## Homo sapiens Protein DPCD (DPCD) (entries 1 to 188 of 377)

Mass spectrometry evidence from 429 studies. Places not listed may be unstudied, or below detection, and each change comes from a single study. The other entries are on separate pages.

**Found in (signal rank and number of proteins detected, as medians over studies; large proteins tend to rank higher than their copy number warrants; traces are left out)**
• sperm: no. 220 of 2600 (9 studies, middle half 190 to 550)
• iPSC-derived dopaminergic neurons: no. 600 of 8800 (1 study)
• differentiated neurons: no. 380 of 3200 (1 study)
• seminal plasma: no. 270 of 780 (1 study)
• semen: no. 380 of 1300 (2 studies, 280 to 480)
• blastocyst: no. 980 of 5800 (1 study)
• urothelial cells (Homo sapiens with BK polyomavirus): no. 1300 of 7500 (1 study)
• urothelial cells: no. 1300 of 7500 (1 study)
• small airway: no. 860 of 2600 (1 study)
• bronchial epithelial cells: no. 1100 of 3700 (1 study)
• nasal epithelium ALI culture: no. 1200 of 4300 (1 study)
• renal proximal tubular epithelial cells: no. 1700 of 7500 (1 study)
• GSC456 glioblastoma stem cells: no. 1600 of 7000 (1 study)
• red blood cells: no. 560 of 840 (1 study)
• nasal epithelium ALI culture (Homo sapiens with Severe acute respiratory syndrome coronavirus 2): no. 1300 of 4300 (1 study)
• renal proximal tubular epithelial cells (Homo sapiens with BK polyomavirus): no. 1700 of 7500 (1 study)
• lung airway cells: no. 770 of 1500 (1 study)
• honeycomb cyst airway: no. 1200 of 3500 (1 study)
• HFFF-TERT fibroblasts (Homo sapiens with human cytomegalovirus): no. 1800 of 7300 (1 study)
• testis: no. 1300 of 3900 (2 studies, 1000 to 1600)
• germinal vesicle oocytes: no. 1600 of 6000 (1 study)
• iPSC-derived midbrain dopaminergic neurons: no. 1800 of 6800 (2 studies, 1000 to 2500)
• iPSC-derived astrocytes (Homo sapiens with JC polyomavirus): no. 2000 of 7600 (1 study)
• HaCaT cells (Homo sapiens with Human alphaherpesvirus 1): no. 1700 of 5800 (1 study)
• anterior lens capsule: no. 1800 of 5500 (1 study)
• ovarian clear cell carcinoma cells: no. 1900 of 6100 (1 study)
• KM12SM cells: no. 2000 of 6700 (1 study)
• bronchoalveolar lavage fluid: no. 1400 of 3200 (2 studies, 1100 to 1800)
• HEK293 Flp-In cells: no. 2300 of 8400 (1 study)
• kidney tubules: no. 1800 of 5000 (1 study)
• brain organoids (Homo sapiens with Oropouche virus): no. 1900 of 5200 (1 study)
• 22Rv1 cells: no. 2200 of 6700 (3 studies, 2100 to 2400)
• HCC1937 cells: no. 1700 of 4100 (1 study)
• articular chondrocytes: no. 2300 of 7200 (1 study)
• telencephalic organoids: no. 2100 of 5900 (1 study)
• MKN45 cells: no. 1300 of 2400 (1 study)
• skin fibroblasts: no. 2300 of 7300 (2 studies, 1800 to 2900)
• air-liquid interface bronchial epithelial cultures (Homo sapiens with Rhinovirus C): no. 1200 of 1900 (1 study)
• mammary epithelial and breast cancer cell lines: no. 1900 of 4300 (1 study)
• imBMEP-A cells: no. 1700 of 3500 (1 study)
• iPSC-derived midbrain progenitor cells: no. 2400 of 6700 (1 study)
• 2-cell embryo: no. 2300 of 6100 (1 study)
• BE(2)-C cells: no. 2600 of 7400 (1 study)
• heart: no. 1600 of 2800 (1 study)
• neural stem cells: no. 2800 of 8400 (2 studies, 2500 to 3100)
• Flp-In 293 cells: no. 2700 of 7700 (1 study)
• blood: no. 1800 of 3400 (1 study)
• skull: no. 2200 of 5100 (1 study)
• AML cells: no. 2600 of 6600 (1 study)
• T47D cells: no. 2300 of 5300 (4 studies, 750 to 2800)
• NIH:OVCAR-3 cells: no. 2200 of 4900 (1 study)
• KM12C cells: no. 2600 of 6800 (1 study)
• mammary xenograft tumor (Homo sapiens with Mus musculus): no. 2900 of 8100 (1 study)
• embryoid bodies: no. 2800 of 7200 (1 study)
• retinal pigment epithelium: no. 2700 of 7100 (1 study)
• iPSC-derived astrocytes: no. 2700 of 6900 (3 studies, 2600 to 4100)
• NCI-H1975 cells: no. 2900 of 7900 (1 study)
• iPSC-derived neurons: no. 2700 of 6900 (3 studies, 2300 to 3100)
• teratoma: no. 1900 of 3400 (1 study)
• T-REx-293 cells: no. 2800 of 7100 (2 studies, 2500 to 3000)
• A673 cells: no. 2700 of 6300 (1 study)
• HL-60 cells: no. 2500 of 5600 (2 studies, 2000 to 3100)
• vertebra: no. 2600 of 5700 (1 study)
• neural progenitor cells: no. 3000 of 7300 (3 studies, 810 to 3500)
• H1299 cells: no. 3000 of 7500 (2 studies, 3000 to 3100)
• A2780 cells: no. 3000 of 7300 (3 studies, 2300 to 3300)
• mesenchymal stem cells: no. 3100 of 7500 (1 study)
• midbrain organoids: no. 2800 of 6300 (1 study)
• OVSAHO cells: no. 2500 of 5000 (1 study)
• CHME3 cells: no. 2200 of 3800 (1 study)
• HEK293T cells: no. 2900 of 6300 (25 studies, middle half 2300 to 3400)
• HT-29 cells: no. 3300 of 8300 (4 studies, 2500 to 4200)
• jejunal enteroids: no. 3000 of 6700 (1 study)
• BT-549 cells: no. 3000 of 7000 (3 studies, 2800 to 3500)
• neuroepithelial stem cells: no. 2100 of 3200 (1 study)
• prostate cancer cells: no. 3600 of 9600 (1 study)
• Flp-In T-REx 293 cells: no. 3300 of 8300 (1 study)
• OVCAR-8 cells: no. 3000 of 6600 (1 study)
• ARPE-19 cells: no. 3000 of 6600 (2 studies)
• OPM-2 cells: no. 3300 of 8100 (1 study)
• SH-SY5Y cells: no. 3300 of 8000 (10 studies, middle half 2600 to 3800)
• HCT116 cells: no. 2900 of 6000 (20 studies, middle half 2500 to 3800)
• HEK293 cells: no. 3100 of 7100 (27 studies, middle half 2200 to 4100)
• EBC-1 cells: no. 3200 of 7100 (1 study)
• RKO cells: no. 3200 of 7100 (4 studies, 2400 to 3900)
• blood outgrowth endothelial cells: no. 3400 of 8300 (1 study)
• MFM223 and MDA-MB-231 cells: no. 3100 of 6900 (1 study)
• HT-1080 cells: no. 3400 of 8200 (3 studies, 3300 to 4000)
• A431 cells: no. 3400 of 7900 (3 studies, 2500 to 5400)
• iPSC-derived endothelial cells: no. 3100 of 6700 (1 study)
• hematopoietic stem cells: no. 2300 of 3500 (1 study)
• T24 cells: no. 3400 of 7700 (2 studies, 2200 to 4600)
• cerebral organoids: no. 3300 of 7200 (4 studies, 1100 to 3400)
• A549 cells (Homo sapiens with Influenza A virus): no. 3600 of 8800 (2 studies, 2900 to 4300)
• intestinal epithelial cell monolayers: no. 2900 of 5500 (1 study)
• Panc-1 cells: no. 3200 of 6800 (4 studies, 2300 to 3400)
• patient-derived tumoroids: no. 3200 of 6600 (1 study)
• cancer cell lines: no. 3400 of 7300 (1 study)
• ChiPS4 cells: no. 2400 of 3900 (1 study)
• MEL202 R625G-DEG cells: no. 3500 of 7900 (1 study)
• aortic endothelial cells: no. 3700 of 8600 (1 study)
• kidney tubular epithelial cells: no. 3900 of 9200 (1 study)
• HEK293A cells: no. 2700 of 4400 (1 study)
• craniopharyngioma: no. 2400 of 3600 (1 study)
• SaOS-2 cells: no. 3000 of 5400 (2 studies, 1900 to 4100)
• Ishikawa cells: no. 3400 of 6800 (1 study)
• HAP1 cells: no. 3500 of 7100 (9 studies, middle half 3300 to 3900)
• MRC-5 cells: no. 2900 of 4700 (2 studies, 1800 to 3900)
• LPS141 cells: no. 3400 of 6600 (1 study)
• iPSC-derived neuronal cells: no. 3700 of 7600 (1 study)
• limbal epithelial stem cells: no. 2700 of 4100 (1 study)
• DLD-1 cells: no. 3400 of 6600 (3 studies, 2900 to 5400)
• NCI-H2030 cells: no. 3300 of 6200 (1 study)
• colon organoids: no. 3600 of 7500 (1 study)
• granulosa cells: no. 3200 of 5700 (1 study)
• cortical organoids: no. 3000 of 4900 (3 studies, 1900 to 4000)
• A375 cells: no. 3300 of 6200 (7 studies, 3000 to 5500)
• foreskin fibroblasts: no. 3600 of 7200 (1 study)
• PSN1 cells: no. 4000 of 8900 (1 study)
• prostate cancer organoids: no. 3600 of 7100 (1 study)
• SK-N-SH cells (Homo sapiens with Severe acute respiratory syndrome coronavirus 2): no. 2900 of 4600 (1 study)
• HK-2 cells (Homo sapiens with Severe acute respiratory syndrome coronavirus 2): no. 2800 of 4300 (1 study)
• dermal microvascular endothelial cells: no. 3500 of 6700 (2 studies, 3200 to 3800)
• SK-MEL-147 cells: no. 3800 of 8000 (1 study)
• SW1463 cells: no. 4000 of 8600 (1 study)
• kidney organoids: no. 2800 of 4200 (1 study)
• Kasumi-1 cells: no. 3000 of 5000 (2 studies, 2300 to 3800)
• cardiac fibroblasts: no. 2700 of 3900 (1 study)
• lung endothelial cells: no. 4000 of 8500 (1 study)
• K562 cells: no. 3600 of 6900 (12 studies, middle half 3200 to 4700)
• MM.1S cells: no. 3600 of 6900 (4 studies, 2500 to 5000)
• Caco-2 cells: no. 3600 of 7100 (2 studies, 2300 to 5000)
• HUVEC: no. 3500 of 6500 (5 studies, 2500 to 4700)
• PC-3 cells: no. 3700 of 7200 (6 studies, 2300 to 4300)
• A549 cells: no. 3900 of 7900 (11 studies, middle half 3400 to 4400)
• MCF10A cells: no. 3700 of 7400 (3 studies, 3100 to 4100)
• MCF-7 cells: no. 3700 of 7200 (11 studies, middle half 3300 to 4200)
• umbilical vein endothelial cells: no. 3400 of 6200 (2 studies, 3300 to 3600)
• enteroids: no. 3500 of 6300 (1 study)
• SK-MEL-2 cells: no. 3500 of 6600 (1 study)
• LNCaP cells: no. 3500 of 6300 (5 studies, 2700 to 4400)
• colon cancer cells: no. 3400 of 6100 (1 study)
• BLM cells: no. 3900 of 7700 (1 study)
• SUM159PT cells: no. 3500 of 6400 (3 studies, 2900 to 3600)
• brain endothelial cells: no. 4100 of 8500 (1 study)
• intestinal organoid monolayers (Homo sapiens with microbial community): no. 3500 of 6300 (1 study)
• iPSC-derived cardioids: no. 3000 of 4600 (1 study)
• lentoid bodies: no. 4100 of 8700 (1 study)
• OECM-1 cells: no. 3600 of 6700 (1 study)
• medulloblastoma: no. 3800 of 7200 (1 study)
• HFFF2 cells: no. 3600 of 6700 (1 study)
• HaCaT cells: no. 4100 of 8400 (3 studies, 1700 to 4700)
• glioblastoma cells: no. 4200 of 8700 (2 studies, 3600 to 4700)
• liver endothelial cells: no. 4100 of 8400 (1 study)
• kidney endothelial cells: no. 4100 of 8500 (1 study)
• coronary artery endothelial cells: no. 3100 of 4800 (2 studies, 2800 to 3300)
• SK-N-BE(2) cells: no. 3700 of 6800 (2 studies, 3400 to 4100)
• melanoma: no. 3900 of 7400 (2 studies, 3200 to 4600)
• DU145 cells: no. 3600 of 6200 (2 studies, 3100 to 4000)
• iPSC-derived neural cells: no. 4100 of 8300 (1 study)
• aortic smooth muscle cells: no. 3300 of 5300 (1 study)
• TEX cells: no. 3800 of 6800 (1 study)
• cardiac endothelial cells: no. 4200 of 8400 (1 study)
• SK-N-BE(2)-C cells: no. 3100 of 4700 (1 study)
• double-positive cells: no. 3500 of 5800 (1 study)
• placenta barrier model: no. 3900 of 7000 (1 study)
• NB4 cells: no. 3600 of 6000 (1 study)
• Calu-3 cells (Homo sapiens with Severe acute respiratory syndrome coronavirus 2): no. 4000 of 7400 (3 studies, 3700 to 5100)
• bone marrow mesenchymal stromal cells: no. 3600 of 5800 (1 study)
• MEG-01 cells: no. 4000 of 7300 (2 studies, 3900 to 4000)
• myocardium: no. 3600 of 6000 (1 study)
• iPSC-derived cardiac cells: no. 3900 of 6800 (1 study)
• DAOY cells: no. 4000 of 7000 (1 study)
• A549-ACE2 cells: no. 3600 of 5700 (2 studies)
• mesangial cells: no. 3900 of 6800 (1 study)
• colorectal tumor: no. 4800 of 10000 (1 study)
• fibroblasts: no. 4100 of 7300 (1 study)
• TT cells: no. 4300 of 8100 (1 study)
• GAMG cells: no. 4100 of 7400 (1 study)
• COR-L24 cells: no. 4400 of 8500 (1 study)
• UM-UC-3 cells: no. 3400 of 5200 (1 study)
• gingival fibroblasts (Homo sapiens with Human alphaherpesvirus 1): no. 3500 of 5200 (1 study)
• HMy2.C1R cells: no. 4200 of 7700 (1 study)
• A549-ACE2 cells (Homo sapiens with Severe acute respiratory syndrome coronavirus 2): no. 3600 of 5700 (2 studies, 3500 to 3700)
• MIA PaCa-2 cells: no. 4000 of 6800 (5 studies, 3300 to 4200)
• BT-474 cells: no. 4300 of 8000 (2 studies, 3600 to 5000)
• induced pluripotent stem cells: no. 4300 of 7800 (10 studies, middle half 4000 to 4400)
• SW1990 cells: no. 4000 of 7000 (1 study)